== Sus scrofa LGALS8, Galectin ==

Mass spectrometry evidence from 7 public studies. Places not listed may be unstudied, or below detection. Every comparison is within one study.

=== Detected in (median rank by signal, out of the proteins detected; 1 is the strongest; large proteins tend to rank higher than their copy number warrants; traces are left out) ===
* granulosa cells	rank 1800 of 4300 (1 study)
* distal colon	rank 2200 of 3200 (1 study)
* pancreas	rank 3600 of 6900 (1 study)
* anterior pituitary cells	rank 3600 of 6400 (1 study)
* liver	rank 3600 of 5600 (1 study)
* lung	rank 4100 of 6100 (1 study)
* pancreatic ductal organoids	rank 5700 of 8300 (1 study)